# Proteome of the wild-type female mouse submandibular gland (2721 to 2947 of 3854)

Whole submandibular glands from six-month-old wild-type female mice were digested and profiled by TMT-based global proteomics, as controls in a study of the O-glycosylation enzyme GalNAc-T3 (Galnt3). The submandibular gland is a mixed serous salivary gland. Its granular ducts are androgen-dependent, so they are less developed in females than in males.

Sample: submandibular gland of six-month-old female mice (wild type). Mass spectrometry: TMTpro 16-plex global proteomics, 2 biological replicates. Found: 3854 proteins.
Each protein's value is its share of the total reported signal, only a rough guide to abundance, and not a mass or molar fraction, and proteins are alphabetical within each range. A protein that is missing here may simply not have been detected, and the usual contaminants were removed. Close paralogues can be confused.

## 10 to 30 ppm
{"gene name": "Abat", "accession": "P61922", "protein": "4-aminobutyrate aminotransferase, mitochondrial"}
{"gene name": "Abcb7", "accession": "Q61102", "protein": "Iron-sulfur clusters transporter ABCB7, mitochondrial"}
{"gene name": "Abcb8", "accession": "Q9CXJ4", "protein": "Mitochondrial potassium channel ATP-binding subunit"}
{"gene name": "Abcc1", "accession": "O35379", "protein": "Multidrug resistance-associated protein 1"}
{"gene name": "Adcy6", "accession": "Q01341", "protein": "Adenylate cyclase type 6"}
{"gene name": "Adpgk", "accession": "Q8VDL4", "protein": "ADP-dependent glucokinase"}
{"gene name": "Agpat3", "accession": "Q9D517", "protein": "1-acyl-sn-glycerol-3-phosphate acyltransferase gamma"}
{"gene name": "Ahcyl2", "accession": "Q68FL4", "protein": "Putative adenosylhomocysteinase 3"}
{"gene name": "Aifm2", "accession": "Q8BUE4", "protein": "Ferroptosis suppressor protein 1"}
{"gene name": "Aip", "accession": "O08915", "protein": "AH receptor-interacting protein"}
{"gene name": "Aldh16a1", "accession": "Q571I9", "protein": "Aldehyde dehydrogenase family 16 member A1"}
{"gene name": "Ankrd17", "accession": "Q99NH0", "protein": "Ankyrin repeat domain-containing protein 17"}
{"gene name": "Ap1s1", "accession": "P61967", "protein": "AP-1 complex subunit sigma-1A"}
{"gene name": "Araf", "accession": "P04627", "protein": "Serine/threonine-protein kinase A-Raf"}
{"gene name": "Arhgef7", "accession": "Q9ES28", "protein": "Rho guanine nucleotide exchange factor 7"}
{"gene name": "Ascc3", "accession": "E9PZJ8", "protein": "Activating signal cointegrator 1 complex subunit 3"}
{"gene name": "B3galt6", "accession": "Q91Z92", "protein": "Beta-1,3-galactosyltransferase 6"}
{"gene name": "Bcas2", "accession": "Q9D287", "protein": "Pre-mRNA-splicing factor SPF27"}
{"gene name": "Bcs1l", "accession": "Q9CZP5", "protein": "Mitochondrial chaperone BCS1"}
{"gene name": "Bsnd", "accession": "Q8VIM4", "protein": "Barttin"}
{"gene name": "Ca13", "accession": "Q9D6N1", "protein": "Carbonic anhydrase 13"}
{"gene name": "Camk2g", "accession": "Q923T9", "protein": "Calcium/calmodulin-dependent protein kinase type II subunit gamma"}
{"gene name": "Ccdc124", "accession": "Q9D8X2", "protein": "Coiled-coil domain-containing protein 124"}
{"gene name": "Ccdc51", "accession": "Q3URS9", "protein": "Mitochondrial potassium channel"}
{"gene name": "Cds2", "accession": "Q99L43", "protein": "Phosphatidate cytidylyltransferase 2"}
{"gene name": "Ces1e", "accession": "Q64176", "protein": "Carboxylesterase 1E"}
{"gene name": "Ces2c", "accession": "Q91WG0", "protein": "Acylcarnitine hydrolase"}
{"gene name": "Cfd", "accession": "P03953", "protein": "Complement factor D"}
{"gene name": "Chil3", "accession": "O35744", "protein": "Chitinase-like protein 3"}
{"gene name": "Cma1", "accession": "P21844", "protein": "Chymase"}
{"gene name": "Cnp", "accession": "P16330", "protein": "2',3'-cyclic-nucleotide 3'-phosphodiesterase"}
{"gene name": "Cnpy4", "accession": "Q8BQ47", "protein": "Protein canopy homolog 4"}
{"gene name": "Col5a2", "accession": "Q3U962", "protein": "Collagen alpha-2(V) chain"}
{"gene name": "Commd2", "accession": "Q8BXC6", "protein": "COMM domain-containing protein 2"}
{"gene name": "Coq3", "accession": "Q8BMS4", "protein": "Ubiquinone biosynthesis O-methyltransferase, mitochondrial"}
{"gene name": "Cpsf3", "accession": "Q9QXK7", "protein": "Cleavage and polyadenylation specificity factor subunit 3"}
{"gene name": "Cryzl2", "accession": "Q3UNZ8", "protein": "Quinone oxidoreductase-like protein 2"}
{"gene name": "Cst3", "accession": "P21460", "protein": "Cystatin-C"}
{"gene name": "Ctdp1", "accession": "Q7TSG2", "protein": "RNA polymerase II subunit A C-terminal domain phosphatase"}
{"gene name": "Ctss", "accession": "O70370", "protein": "Cathepsin S"}
{"gene name": "Cwc15", "accession": "Q9JHS9", "protein": "Spliceosome-associated protein CWC15 homolog"}
{"gene name": "Cwf19l1", "accession": "Q8CI33", "protein": "CWF19-like protein 1"}
{"gene name": "Daam1", "accession": "Q8BPM0", "protein": "Disheveled-associated activator of morphogenesis 1"}
{"gene name": "Dbr1", "accession": "Q923B1", "protein": "Lariat debranching enzyme"}
{"gene name": "Dctn6", "accession": "Q9WUB4", "protein": "Dynactin subunit 6"}
{"gene name": "Dhx30", "accession": "Q99PU8", "protein": "ATP-dependent RNA helicase DHX30"}
{"gene name": "Diaph2", "accession": "O70566", "protein": "Protein diaphanous homolog 2"}
{"gene name": "Dnajc7", "accession": "Q9QYI3", "protein": "DnaJ homolog subfamily C member 7"}
{"gene name": "Dpf2", "accession": "Q61103", "protein": "Zinc finger protein ubi-d4"}
{"gene name": "Dpy30", "accession": "Q99LT0", "protein": "Protein dpy-30 homolog"}
{"gene name": "Dr1", "accession": "Q91WV0", "protein": "Protein Dr1"}
{"gene name": "Ecsit", "accession": "Q9QZH6", "protein": "Evolutionarily conserved signaling intermediate in Toll pathway, mitochondrial"}
{"gene name": "Eif2b4", "accession": "Q61749", "protein": "Translation initiation factor eIF2B subunit delta"}
{"gene name": "Eif2d", "accession": "Q61211", "protein": "Eukaryotic translation initiation factor 2D"}
{"gene name": "Elac2", "accession": "Q80Y81", "protein": "Zinc phosphodiesterase ELAC protein 2"}
{"gene name": "Elp2", "accession": "Q91WG4", "protein": "Elongator complex protein 2"}
{"gene name": "Fads2b", "accession": "Q0VAX3", "protein": "Fatty acid desaturase 2-like protein FADS2B"}
{"gene name": "Fam120c", "accession": "Q8C3F2", "protein": "Constitutive coactivator of PPAR-gamma-like protein 2"}
{"gene name": "Fam50a", "accession": "Q9WV03", "protein": "Protein FAM50A"}
{"gene name": "Fbxo22", "accession": "Q78JE5", "protein": "F-box only protein 22"}
{"gene name": "Fmnl1", "accession": "Q9JL26", "protein": "Formin-like protein 1"}
{"gene name": "Fnbp1l", "accession": "Q8K012", "protein": "Formin-binding protein 1-like"}
{"gene name": "Gclm", "accession": "O09172", "protein": "Glutamate--cysteine ligase regulatory subunit"}
{"gene name": "Ggt1", "accession": "Q60928", "protein": "Glutathione hydrolase 1 proenzyme"}
{"gene name": "Gipc1", "accession": "Q9Z0G0", "protein": "PDZ domain-containing protein GIPC1"}
{"gene name": "Git1", "accession": "Q68FF6", "protein": "ARF GTPase-activating protein GIT1"}
{"gene name": "Gnl1", "accession": "P36916", "protein": "Guanine nucleotide-binding protein-like 1"}
{"gene name": "Golga1", "accession": "Q9CW79", "protein": "Golgin subfamily A member 1"}
{"gene name": "Gpr180", "accession": "Q8BPS4", "protein": "Integral membrane protein GPR180"}
{"gene name": "Gtf2a1", "accession": "Q99PM3", "protein": "Transcription initiation factor IIA subunit 1"}
{"gene name": "Hs1bp3", "accession": "Q3TC93", "protein": "HCLS1-binding protein 3"}
{"gene name": "Hs2st1", "accession": "Q8R3H7", "protein": "Heparan sulfate 2-O-sulfotransferase 1"}
{"gene name": "Hsd11b1", "accession": "P50172", "protein": "11-beta-hydroxysteroid dehydrogenase 1"}
{"gene name": "Hspa2", "accession": "P17156", "protein": "Heat shock-related 70 kDa protein 2"}
{"gene name": "Htt", "accession": "P42859", "protein": "Huntingtin"}
{"gene name": "Ica1", "accession": "P97411", "protein": "Islet cell autoantigen 1"}
{"gene name": "Ifi204", "accession": "P0DOV2", "protein": "Interferon-activable protein 204"}
{"gene name": "Ik", "accession": "Q9Z1M8", "protein": "Protein Red"}
{"gene name": "Il16", "accession": "O54824", "protein": "Pro-interleukin-16"}
{"gene name": "Ints1", "accession": "Q6P4S8", "protein": "Integrator complex subunit 1"}
{"gene name": "Ipo9", "accession": "Q91YE6", "protein": "Importin-9"}
{"gene name": "Itgb2", "accession": "P11835", "protein": "Integrin beta-2"}
{"gene name": "Itgb3", "accession": "O54890", "protein": "Integrin beta-3"}
{"gene name": "Jmjd6", "accession": "Q9ERI5", "protein": "Bifunctional arginine demethylase and lysyl-hydroxylase JMJD6"}
{"gene name": "L1cam", "accession": "P11627", "protein": "Neural cell adhesion molecule L1"}
{"gene name": "Lad1", "accession": "P57016", "protein": "Ladinin-1"}
{"gene name": "Lamtor3", "accession": "O88653", "protein": "Ragulator complex protein LAMTOR3"}
{"gene name": "Lancl1", "accession": "O89112", "protein": "Glutathione S-transferase LANCL1"}
{"gene name": "Lclat1", "accession": "Q3UN02", "protein": "Lysocardiolipin acyltransferase 1"}
{"gene name": "Lgals3bp", "accession": "Q07797", "protein": "Galectin-3-binding protein"}
{"gene name": "Lgalsl", "accession": "Q8VED9", "protein": "Galectin-related protein"}
{"gene name": "Lman2l", "accession": "P59481", "protein": "VIP36-like protein"}
{"gene name": "Lrrc40", "accession": "Q9CRC8", "protein": "Leucine-rich repeat-containing protein 40"}
{"gene name": "Lsm14a", "accession": "Q8K2F8", "protein": "Protein LSM14 homolog A"}
{"gene name": "Man1a1", "accession": "P45700", "protein": "Mannosyl-oligosaccharide 1,2-alpha-mannosidase IA"}
{"gene name": "Map2k1", "accession": "P31938", "protein": "Dual specificity mitogen-activated protein kinase kinase 1"}
{"gene name": "Mbd2", "accession": "Q9Z2E1", "protein": "Methyl-CpG-binding domain protein 2"}
{"gene name": "Memo1", "accession": "Q91VH6", "protein": "Protein MEMO1"}
{"gene name": "Mgat1", "accession": "P27808", "protein": "Alpha-1,3-mannosyl-glycoprotein 2-beta-N-acetylglucosaminyltransferase"}
{"gene name": "Mien1", "accession": "Q9CQ86", "protein": "Migration and invasion enhancer 1"}
{"gene name": "Mindy1", "accession": "Q76LS9", "protein": "Ubiquitin carboxyl-terminal hydrolase MINDY-1"}
{"gene name": "Mob4", "accession": "Q6PEB6", "protein": "MOB-like protein phocein"}
{"gene name": "Mrpl1", "accession": "Q99N96", "protein": "Large ribosomal subunit protein uL1m"}
{"gene name": "Mrpl46", "accession": "Q9EQI8", "protein": "Large ribosomal subunit protein mL46"}
{"gene name": "Mrpl49", "accession": "Q9CQ40", "protein": "Large ribosomal subunit protein mL49"}
{"gene name": "Mrps23", "accession": "Q8VE22", "protein": "Small ribosomal subunit protein mS23"}
{"gene name": "Mrps28", "accession": "Q9CY16", "protein": "Small ribosomal subunit protein bS1m"}
{"gene name": "Msrb3", "accession": "Q8BU85", "protein": "Methionine-R-sulfoxide reductase B3, mitochondrial"}
{"gene name": "Muc13", "accession": "P19467", "protein": "Mucin-13"}
{"gene name": "Myh1", "accession": "Q5SX40", "protein": "Myosin-1"}
{"gene name": "Naa10", "accession": "Q9QY36", "protein": "N-alpha-acetyltransferase 10"}
{"gene name": "Naa25", "accession": "Q8BWZ3", "protein": "N-alpha-acetyltransferase 25, NatB auxiliary subunit"}
{"gene name": "Nasp", "accession": "Q99MD9", "protein": "Nuclear autoantigenic sperm protein"}
{"gene name": "Ndrg3", "accession": "Q9QYF9", "protein": "Protein NDRG3"}
{"gene name": "Necap2", "accession": "Q9D1J1", "protein": "Adaptin ear-binding coat-associated protein 2"}
{"gene name": "Nectin2", "accession": "P32507", "protein": "Nectin-2"}
{"gene name": "Nek9", "accession": "Q8K1R7", "protein": "Serine/threonine-protein kinase Nek9"}
{"gene name": "Nenf", "accession": "Q9CQ45", "protein": "Neudesin"}
{"gene name": "Nfib", "accession": "P97863", "protein": "Nuclear factor 1 B-type"}
{"gene name": "Nhlrc3", "accession": "Q8CCH2", "protein": "NHL repeat-containing protein 3"}
{"gene name": "Nipsnap1", "accession": "O55125", "protein": "Protein NipSnap homolog 1"}
{"gene name": "Nmi", "accession": "O35309", "protein": "N-myc-interactor"}
{"gene name": "Ntpcr", "accession": "Q9CQA9", "protein": "Cancer-related nucleoside-triphosphatase homolog"}
{"gene name": "Nup107", "accession": "Q8BH74", "protein": "Nuclear pore complex protein Nup107"}
{"gene name": "Oxsm", "accession": "Q9D404", "protein": "3-oxoacyl-[acyl-carrier-protein] synthase, mitochondrial"}
{"gene name": "Paip1", "accession": "Q8VE62", "protein": "Polyadenylate-binding protein-interacting protein 1"}
{"gene name": "Pak4", "accession": "Q8BTW9", "protein": "Serine/threonine-protein kinase PAK 4"}
{"gene name": "Papss2", "accession": "O88428", "protein": "Bifunctional 3'-phosphoadenosine 5'-phosphosulfate synthase 2"}
{"gene name": "Pcyt1a", "accession": "P49586", "protein": "Choline-phosphate cytidylyltransferase A"}
{"gene name": "Pde2a", "accession": "Q922S4", "protein": "cGMP-dependent 3',5'-cyclic phosphodiesterase"}
{"gene name": "Pdzrn3", "accession": "Q69ZS0", "protein": "E3 ubiquitin-protein ligase PDZRN3"}
{"gene name": "Pfkfb2", "accession": "P70265", "protein": "6-phosphofructo-2-kinase/fructose-2,6-bisphosphatase 2"}
{"gene name": "Pgap1", "accession": "Q3UUQ7", "protein": "GPI inositol-deacylase"}
{"gene name": "Phyh", "accession": "O35386", "protein": "Phytanoyl-CoA dioxygenase, peroxisomal"}
{"gene name": "Pick1", "accession": "Q62083", "protein": "PRKCA-binding protein"}
{"gene name": "Pigs", "accession": "Q6PD26", "protein": "GPI-anchor transamidase component PIGS"}
{"gene name": "Pik3r4", "accession": "Q8VD65", "protein": "Phosphoinositide 3-kinase regulatory subunit 4"}
{"gene name": "Pld3", "accession": "O35405", "protein": "5'-3' exonuclease PLD3"}
{"gene name": "Plrg1", "accession": "Q922V4", "protein": "Pleiotropic regulator 1"}
{"gene name": "Plvap", "accession": "Q91VC4", "protein": "Plasmalemma vesicle-associated protein"}
{"gene name": "Pm20d2", "accession": "A3KG59", "protein": "Xaa-Arg dipeptidase"}
{"gene name": "Ppcs", "accession": "Q8VDG5", "protein": "Phosphopantothenate--cysteine ligase"}
{"gene name": "Ppfibp2", "accession": "O35711", "protein": "Liprin-beta-2"}
{"gene name": "Ppm1b", "accession": "P36993", "protein": "Protein phosphatase 1B"}
{"gene name": "Ppox", "accession": "P51175", "protein": "Protoporphyrinogen oxidase"}
{"gene name": "Ppp2r5c", "accession": "Q60996", "protein": "Serine/threonine-protein phosphatase 2A 56 kDa regulatory subunit gamma isoform"}
{"gene name": "Ppp6r1", "accession": "Q7TSI3", "protein": "Serine/threonine-protein phosphatase 6 regulatory subunit 1"}
{"gene name": "Prdx4", "accession": "O08807", "protein": "Peroxiredoxin-4"}
{"gene name": "Prpf4", "accession": "Q9DAW6", "protein": "U4/U6 small nuclear ribonucleoprotein Prp4"}
{"gene name": "Prrc2c", "accession": "Q3TLH4", "protein": "Protein PRRC2C"}
{"gene name": "Prune1", "accession": "Q8BIW1", "protein": "Exopolyphosphatase PRUNE1"}
{"gene name": "Psme3ip1", "accession": "Q91WE2", "protein": "PSME3-interacting protein"}
{"gene name": "Pspc1", "accession": "Q8R326", "protein": "Paraspeckle component 1"}
{"gene name": "Psph", "accession": "Q99LS3", "protein": "Phosphoserine phosphatase"}
{"gene name": "Ptp4a2", "accession": "O70274", "protein": "Protein tyrosine phosphatase type IVA 2"}
{"gene name": "Ptpn1", "accession": "P35821", "protein": "Tyrosine-protein phosphatase non-receptor type 1"}
{"gene name": "Pygm", "accession": "Q9WUB3", "protein": "Glycogen phosphorylase, muscle form"}
{"gene name": "Rabac1", "accession": "Q9Z0S9", "protein": "Prenylated Rab acceptor protein 1"}
{"gene name": "Rabgef1", "accession": "Q9JM13", "protein": "Rab5 GDP/GTP exchange factor"}
{"gene name": "Rap1gap2", "accession": "Q5SVL6", "protein": "Rap1 GTPase-activating protein 2"}
{"gene name": "Rap2b", "accession": "P61226", "protein": "Ras-related protein Rap-2b"}
{"gene name": "Rasal1", "accession": "Q9Z268", "protein": "RasGAP-activating-like protein 1"}
{"gene name": "Rbpms", "accession": "Q9WVB0", "protein": "RNA-binding protein with multiple splicing"}
{"gene name": "Reps1", "accession": "O54916", "protein": "RalBP1-associated Eps domain-containing protein 1"}
{"gene name": "Rnaseh2a", "accession": "Q9CWY8", "protein": "Ribonuclease H2 subunit A"}
{"gene name": "Rnmt", "accession": "Q9D0L8", "protein": "mRNA cap guanine-N(7) methyltransferase"}
{"gene name": "Rnpepl1", "accession": "G5E872", "protein": "Aminopeptidase RNPEPL1"}
{"gene name": "Rnps1", "accession": "Q99M28", "protein": "RNA-binding protein with serine-rich domain 1"}
{"gene name": "Rtn1", "accession": "Q8K0T0", "protein": "Reticulon-1"}
{"gene name": "Scpep1", "accession": "Q920A5", "protein": "Retinoid-inducible serine carboxypeptidase"}
{"gene name": "Scyl2", "accession": "Q8CFE4", "protein": "SCY1-like protein 2"}
{"gene name": "Sdf4", "accession": "Q61112", "protein": "45 kDa calcium-binding protein"}
{"gene name": "Sfn", "accession": "O70456", "protein": "14-3-3 protein sigma"}
{"gene name": "Sh3bp1", "accession": "P55194", "protein": "SH3 domain-binding protein 1"}
{"gene name": "Sh3glb2", "accession": "Q8R3V5", "protein": "Endophilin-B2"}
{"gene name": "Sigmar1", "accession": "O55242", "protein": "Sigma non-opioid intracellular receptor 1"}
{"gene name": "Slc22a3", "accession": "Q9WTW5", "protein": "Solute carrier family 22 member 3"}
{"gene name": "Slc25a16", "accession": "Q8C0K5", "protein": "Solute carrier family 25 member 16"}
{"gene name": "Smap1", "accession": "Q91VZ6", "protein": "Stromal membrane-associated protein 1"}
{"gene name": "Smarcd2", "accession": "Q99JR8", "protein": "SWI/SNF-related matrix-associated actin-dependent regulator of chromatin subfamily D member 2"}
{"gene name": "Smpdl3a", "accession": "P70158", "protein": "Cyclic GMP-AMP phosphodiesterase SMPDL3A"}
{"gene name": "Smyd5", "accession": "Q3TYX3", "protein": "Protein-lysine N-trimethyltransferase SMYD5"}
{"gene name": "Snap29", "accession": "Q9ERB0", "protein": "Synaptosomal-associated protein 29"}
{"gene name": "Snapin", "accession": "Q9Z266", "protein": "SNARE-associated protein Snapin"}
{"gene name": "Sort1", "accession": "Q6PHU5", "protein": "Sortilin"}
{"gene name": "Spats2l", "accession": "Q91WJ7", "protein": "SPATS2-like protein"}
{"gene name": "Spryd7", "accession": "Q3TFQ1", "protein": "SPRY domain-containing protein 7"}
{"gene name": "Stam2", "accession": "O88811", "protein": "Signal transducing adapter molecule 2"}
{"gene name": "Stambp", "accession": "Q9CQ26", "protein": "STAM-binding protein"}
{"gene name": "Stk24", "accession": "Q99KH8", "protein": "Serine/threonine-protein kinase 24"}
{"gene name": "Stk25", "accession": "Q9Z2W1", "protein": "Serine/threonine-protein kinase 25"}
{"gene name": "Stk3", "accession": "Q9JI10", "protein": "Serine/threonine-protein kinase 3"}
{"gene name": "Stmn1", "accession": "P54227", "protein": "Stathmin"}
{"gene name": "Stom", "accession": "P54116", "protein": "Stomatin"}
{"gene name": "Strn4", "accession": "P58404", "protein": "Striatin-4"}
{"gene name": "Syvn1", "accession": "Q9DBY1", "protein": "E3 ubiquitin-protein ligase synoviolin"}
{"gene name": "Taco1", "accession": "Q8K0Z7", "protein": "Translational activator of cytochrome c oxidase 1"}
{"gene name": "Tbc1d22a", "accession": "Q8R5A6", "protein": "TBC1 domain family member 22A"}
{"gene name": "Tcf25", "accession": "Q8R3L2", "protein": "Ribosome quality control complex subunit TCF25"}
{"gene name": "Tdrd3", "accession": "Q91W18", "protein": "Tudor domain-containing protein 3"}
{"gene name": "Thoc1", "accession": "Q8R3N6", "protein": "THO complex subunit 1"}
{"gene name": "Thtpa", "accession": "Q8JZL3", "protein": "Thiamine-triphosphatase"}
{"gene name": "Thumpd3", "accession": "P97770", "protein": "tRNA (guanine(6)-N(2))-methyltransferase THUMP3"}
{"gene name": "Timm17b", "accession": "Q9Z0V7", "protein": "Mitochondrial import inner membrane translocase subunit Tim17-B"}
{"gene name": "Tkfc", "accession": "Q8VC30", "protein": "Triokinase/FMN cyclase"}
{"gene name": "Tmem115", "accession": "Q9WUH1", "protein": "Transmembrane protein 115"}
{"gene name": "Tmem30a", "accession": "Q8VEK0", "protein": "Cell cycle control protein 50A"}
{"gene name": "Tmem43", "accession": "Q9DBS1", "protein": "Transmembrane protein 43"}
{"gene name": "Tmf1", "accession": "B9EKI3", "protein": "TATA element modulatory factor"}
{"gene name": "Trappc4", "accession": "Q9ES56", "protein": "Trafficking protein particle complex subunit 4"}
{"gene name": "Trim29", "accession": "Q8R2Q0", "protein": "Tripartite motif-containing protein 29"}
{"gene name": "Trir", "accession": "Q9D735", "protein": "Telomerase RNA component interacting RNase"}
{"gene name": "Ttc39a", "accession": "A2ACP1", "protein": "Tetratricopeptide repeat protein 39A"}
{"gene name": "Tubb3", "accession": "Q9ERD7", "protein": "Tubulin beta-3 chain"}
{"gene name": "Ubfd1", "accession": "Q78JW9", "protein": "Ubiquitin domain-containing protein UBFD1"}
{"gene name": "Ubxn7", "accession": "Q6P5G6", "protein": "UBX domain-containing protein 7"}
{"gene name": "Unc119b", "accession": "Q8C4B4", "protein": "Protein unc-119 homolog B"}
{"gene name": "Upf2", "accession": "A2AT37", "protein": "Regulator of nonsense transcripts 2"}
{"gene name": "Usp10", "accession": "P52479", "protein": "Ubiquitin carboxyl-terminal hydrolase 10"}
{"gene name": "Usp39", "accession": "Q3TIX9", "protein": "Ubiquitin carboxyl-terminal hydrolase 39"}
{"gene name": "Vcpip1", "accession": "Q8CDG3", "protein": "Deubiquitinating protein VCPIP1"}
{"gene name": "Vipas39", "accession": "Q8BGQ1", "protein": "Spermatogenesis-defective protein 39 homolog"}
{"gene name": "Vmp1", "accession": "Q99KU0", "protein": "Vacuole membrane protein 1"}
{"gene name": "Vps52", "accession": "Q8C754", "protein": "Vacuolar protein sorting-associated protein 52 homolog"}
{"gene name": "Vps53", "accession": "Q8CCB4", "protein": "Vacuolar protein sorting-associated protein 53 homolog"}
{"gene name": "Wbp2", "accession": "P97765", "protein": "WW domain-binding protein 2"}
{"gene name": "Yy1", "accession": "Q00899", "protein": "Transcriptional repressor protein YY1"}